eno (Enolase), Proteus mirabilis

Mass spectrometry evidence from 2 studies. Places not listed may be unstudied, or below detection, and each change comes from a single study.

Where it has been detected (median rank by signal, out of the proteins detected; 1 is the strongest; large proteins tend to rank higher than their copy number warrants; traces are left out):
- cultured cells [#15 of 1700 (1 study)]
- biofilm (Proteus mirabilis with Escherichia coli with Enterococcus faecalis) [#57 of 5700 (1 study)]
- biofilm (Proteus mirabilis with Escherichia coli) [#66 of 5300 (1 study)]
- biofilm (Proteus mirabilis with Enterococcus faecalis) [#92 of 5000 (1 study)]